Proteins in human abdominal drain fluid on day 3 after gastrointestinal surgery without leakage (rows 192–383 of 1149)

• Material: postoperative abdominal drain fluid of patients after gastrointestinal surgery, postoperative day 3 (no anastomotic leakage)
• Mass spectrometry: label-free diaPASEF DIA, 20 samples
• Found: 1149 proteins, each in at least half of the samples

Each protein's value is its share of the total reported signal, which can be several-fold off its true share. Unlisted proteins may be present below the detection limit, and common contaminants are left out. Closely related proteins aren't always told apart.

• IGHV3-43 Immunoglobulin heavy variable 3-43: 0.044%, seen in 18 of 20
• GPI Glucose-6-phosphate isomerase: 0.043%
• TKT Transketolase: 0.043%
• PRDX6 Peroxiredoxin-6: 0.042%
• IGHV3-64 Immunoglobulin heavy variable 3-64: 0.042%
• IGHV3-13 Immunoglobulin heavy variable 3-13: 0.042%
• RNASE3 Eosinophil cationic protein: 0.04%
• IGLV2-23 Immunoglobulin lambda variable 2-23: 0.04%, seen in 15 of 20
• IGHV2-26 Immunoglobulin heavy variable 2-26: 0.04%
• TGFBI Transforming growth factor-beta-induced protein ig-h3: 0.04%
• CFP Properdin: 0.039%
• CORO1A Coronin-1A: 0.039%
• H3-7 Histone H3-7: 0.039%
• IGHV1-2 Immunoglobulin heavy variable 1-2: 0.039%
• CPB2 Carboxypeptidase B2: 0.038%
• ATRN Attractin: 0.038%
• CTSG Cathepsin G: 0.037%
• PGD 6-phosphogluconate dehydrogenase, decarboxylating: 0.037%
• H2AC4/H2AC11/H2AC7/… Histone H2A type 1-B/E: 0.037%
• F9 Coagulation factor IX: 0.037%
• QSOX1 Sulfhydryl oxidase 1: 0.037%
• YWHAZ 14-3-3 protein zeta/delta: 0.036%
• APOM Apolipoprotein M: 0.036%
• PRG4 Proteoglycan 4: 0.035%
• IGLV2-18 Immunoglobulin lambda variable 2-18: 0.035%
• PGK1 Phosphoglycerate kinase 1: 0.035%
• COL1A2 Collagen alpha-2(I) chain: 0.035%
• LGALS3BP Galectin-3-binding protein: 0.035%
• CFHR2 Complement factor H-related protein 2: 0.034%, seen in 19 of 20
• IGLV3-21 Immunoglobulin lambda variable 3-21: 0.034%
• CTSB Cathepsin B: 0.033%
• H1-5 Histone H1.5: 0.033%, seen in 19 of 20
• EEF1A1/EEF1A2/EEF1A1P5 Elongation factor 1-alpha 1: 0.033%
• SOD3 Extracellular superoxide dismutase [Cu-Zn]: 0.032%
• IGHD Immunoglobulin heavy constant delta: 0.031%, seen in 18 of 20
• SERPINA10 Protein Z-dependent protease inhibitor: 0.031%
• SHBG Sex hormone-binding globulin: 0.03%
• APOA2 Apolipoprotein A-II: 0.03%
• C1RL Complement C1r subcomponent-like protein: 0.03%
• APOC3 Apolipoprotein C-III: 0.029%
• PCOLCE Procollagen C-endopeptidase enhancer 1: 0.029%
• ARHGDIB Rho GDP-dissociation inhibitor 2: 0.028%
• IGHV4-28 Immunoglobulin heavy variable 4-28: 0.028%
• LYVE1 Lymphatic vessel endothelial hyaluronic acid receptor 1: 0.028%
• TPI1 Triosephosphate isomerase: 0.028%
• ADIPOQ Adiponectin: 0.027%
• MSN Moesin: 0.027%
• HNRNPAB Heterogeneous nuclear ribonucleoprotein A/B: 0.027%, seen in 18 of 20
• CFL1 Cofilin-1: 0.027%
• F10 Coagulation factor X: 0.027%
• SERPINB1 Leukocyte elastase inhibitor: 0.027%
• IGLV2-33 Probable non-functional immunoglobulin lambda variable 2-33: 0.026%
• FETUB Fetuin-B: 0.026%
• BCHE Cholinesterase: 0.025%
• VIM Vimentin: 0.025%
• LPA Apolipoprotein(a): 0.025%, seen in 19 of 20
• UBB/UBC/RPS27A/… Polyubiquitin-B: 0.025%
• C4BPB C4b-binding protein beta chain: 0.025%
• IGKV6-21 Immunoglobulin kappa variable 6-21: 0.024%
• TALDO1 Transaldolase: 0.024%
• ARF3/ARF1 ADP-ribosylation factor 3: 0.024%
• BLVRB Flavin reductase (NADPH): 0.024%
• GPLD1 Phosphatidylinositol-glycan-specific phospholipase D: 0.024%
• LDHB L-lactate dehydrogenase B chain: 0.024%
• FCGBP IgGFc-binding protein: 0.024%
• ITGB2 Integrin beta-2: 0.023%
• B2M Beta-2-microglobulin: 0.022%
• GSTO1 Glutathione S-transferase omega-1: 0.022%
• F13B Coagulation factor XIII B chain: 0.022%
• F11 Coagulation factor XI: 0.022%
• ARPC5 Actin-related protein 2/3 complex subunit 5: 0.021%
• MMP9 Matrix metalloproteinase-9: 0.021%
• RAN GTP-binding nuclear protein Ran: 0.021%
• RHOA Transforming protein RhoA: 0.021%
• IGHV1-18 Immunoglobulin heavy variable 1-18: 0.021%
• CFHR4 Complement factor H-related protein 4: 0.021%
• IGLV3-9 Immunoglobulin lambda variable 3-9: 0.021%
• RAC2 Ras-related C3 botulinum toxin substrate 2: 0.021%
• OGN Mimecan: 0.021%
• IGLV3-16/IGLV3-10 Immunoglobulin lambda variable 3-16: 0.021%
• HSPA1A/HSPA1B Heat shock 70 kDa protein 1A: 0.02%
• ACTR2 Actin-related protein 2: 0.02%
• CFHR5 Complement factor H-related protein 5: 0.02%, seen in 19 of 20
• GSTP1 Glutathione S-transferase P: 0.02%
• BTD Biotinidase: 0.02%
• SELL L-selectin: 0.02%
• ACTBL2 Beta-actin-like protein 2: 0.02%, seen in 18 of 20
• PGLYRP1 Peptidoglycan recognition protein 1: 0.019%
• CD163 Scavenger receptor cysteine-rich type 1 protein M130: 0.019%
• CAP1 Adenylyl cyclase-associated protein 1: 0.019%
• VCAN Versican core protein: 0.019%
• IGFBP2 Insulin-like growth factor-binding protein 2: 0.019%
• COL6A3 Collagen alpha-3(VI) chain: 0.019%
• RNASE1 Ribonuclease pancreatic: 0.019%
• CFHR3/CFHR4 Complement factor H-related protein 3: 0.019%
• MIF Macrophage migration inhibitory factor: 0.019%
• MASP2 Mannan-binding lectin serine protease 2: 0.018%
• VWF von Willebrand factor: 0.018%
• TXN Thioredoxin: 0.018%
• S100A4 Protein S100-A4: 0.018%
• PRDX1 Peroxiredoxin-1: 0.018%
• HGFAC Hepatocyte growth factor activator serine protease: 0.018%
• PZP Pregnancy zone protein: 0.018%, seen in 19 of 20
• CAPN2 Calpain-2 catalytic subunit: 0.018%, seen in 16 of 20
• IGFBP3 Insulin-like growth factor-binding protein 3: 0.018%
• CLIC1 Chloride intracellular channel protein 1: 0.017%
• APOC4 Apolipoprotein C-IV: 0.017%
• MBL2 Mannose-binding protein C: 0.017%
• PRDX5 Peroxiredoxin-5, mitochondrial: 0.017%
• CNDP1 Beta-Ala-His dipeptidase: 0.017%
• MNDA Myeloid cell nuclear differentiation antigen: 0.017%
• MST1 Hepatocyte growth factor-like protein: 0.017%
• HSP90AB1 Heat shock protein HSP 90-beta: 0.017%
• IGLC7 Immunoglobulin lambda constant 7: 0.017%, seen in 19 of 20
• SH3BGRL3 SH3 domain-binding glutamic acid-rich-like protein 3: 0.017%
• SELENBP1 Methanethiol oxidase: 0.017%
• ANXA1 Annexin A1: 0.017%
• CD44 CD44 antigen: 0.017%
• FLNA Filamin-A: 0.017%
• BPGM Bisphosphoglycerate mutase: 0.017%
• RNASE2 Non-secretory ribonuclease: 0.017%
• PGAM2/PGAM1 Phosphoglycerate mutase 2: 0.016%
• IGKV1-16 Immunoglobulin kappa variable 1-16: 0.016%
• SERPINA5 Plasma serine protease inhibitor: 0.016%
• PTGDS Prostaglandin-H2 D-isomerase: 0.016%
• ARF4/ARF5 ADP-ribosylation factor 4: 0.016%
• CLC Galectin-10: 0.016%, seen in 15 of 20
• HSP90AA1 Heat shock protein HSP 90-alpha: 0.016%
• IGKV1-39/IGKV1D-39 Immunoglobulin kappa variable 1-39: 0.016%
• YWHAB 14-3-3 protein beta/alpha: 0.016%
• APMAP Adipocyte plasma membrane-associated protein: 0.016%
• PARK7 Parkinson disease protein 7: 0.016%
• IGLV1-36 Immunoglobulin lambda variable 1-36: 0.016%
• IGFBP6 Insulin-like growth factor-binding protein 6: 0.015%
• NME1/NME2 Nucleoside diphosphate kinase A: 0.015%
• RAP1B/RAP1A Ras-related protein Rap-1b: 0.015%
• VSIG4 V-set and immunoglobulin domain-containing protein 4: 0.015%
• CDH5 Cadherin-5: 0.015%
• CSF1R Macrophage colony-stimulating factor 1 receptor: 0.015%
• ARPC2 Actin-related protein 2/3 complex subunit 2: 0.015%
• IGLV3-25 Immunoglobulin lambda variable 3-25: 0.015%
• WDR1 WD repeat-containing protein 1: 0.015%
• IGLV3-27 Immunoglobulin lambda variable 3-27: 0.014%
• PSME1 Proteasome activator complex subunit 1: 0.014%
• COL6A1 Collagen alpha-1(VI) chain: 0.014%
• CAPZB F-actin-capping protein subunit beta: 0.014%
• VCP Transitional endoplasmic reticulum ATPase: 0.014%
• LTA4H Leukotriene A-4 hydrolase: 0.014%
• MYH9 Myosin-9: 0.014%
• IGLV5-45 Immunoglobulin lambda variable 5-45: 0.014%
• IGHV1-45 Immunoglobulin heavy variable 1-45: 0.014%, seen in 19 of 20
• EEF2 Elongation factor 2: 0.014%
• MDH1 Malate dehydrogenase, cytoplasmic: 0.014%
• PIGR Polymeric immunoglobulin receptor: 0.014%
• GSR Glutathione reductase, mitochondrial: 0.014%
• IGHV1-3 Immunoglobulin heavy variable 1-3: 0.014%, seen in 16 of 20
• ACTR3 Actin-related protein 3: 0.014%
• CTSD Cathepsin D: 0.013%
• HSP90B1 Endoplasmin: 0.013%
• IGHV2-5 Immunoglobulin heavy variable 2-5: 0.013%
• CHI3L1 Chitinase-3-like protein 1: 0.013%
• ARPC4 Actin-related protein 2/3 complex subunit 4: 0.013%
• ANXA2 Annexin A2: 0.013%
• CALR Calreticulin: 0.013%
• YWHAG 14-3-3 protein gamma: 0.013%
• CRTAC1 Cartilage acidic protein 1: 0.013%
• TNC Tenascin: 0.013%
• THBS1 Thrombospondin-1: 0.013%
• AHNAK Neuroblast differentiation-associated protein AHNAK: 0.013%
• GGH Gamma-glutamyl hydrolase: 0.013%
• PRG2 Bone marrow proteoglycan: 0.013%
• CLTC Clathrin heavy chain 1: 0.013%
• IGFBP4 Insulin-like growth factor-binding protein 4: 0.013%
• IGHV3OR15-7 Immunoglobulin heavy variable 3/OR15-7 (pseudogene): 0.013%, seen in 14 of 20
• GCA Grancalcin: 0.013%
• PNP Purine nucleoside phosphorylase: 0.013%
• CAPN1 Calpain-1 catalytic subunit: 0.012%
• MMP8 Neutrophil collagenase: 0.012%
• OAF Out at first protein homolog: 0.012%
• MACROH2A1 Core histone macro-H2A.1: 0.012%
• PROZ Vitamin K-dependent protein Z: 0.012%
• ANK1 Ankyrin-1: 0.012%, seen in 19 of 20
• G6PD Glucose-6-phosphate 1-dehydrogenase: 0.012%
• S100A12 Protein S100-A12: 0.012%, seen in 18 of 20
• IGKV2-40/IGKV2D-40 Immunoglobulin kappa variable 2-40: 0.012%
• TAGLN2 Transgelin-2: 0.012%
• NAMPT Nicotinamide phosphoribosyltransferase: 0.012%
• CETP Cholesteryl ester transfer protein: 0.011%
• ALAD Delta-aminolevulinic acid dehydratase: 0.011%
• PPIB Peptidyl-prolyl cis-trans isomerase B: 0.011%
• HSPG2 Basement membrane-specific heparan sulfate proteoglycan core protein: 0.011%
• HSPA5 Endoplasmic reticulum chaperone BiP: 0.011%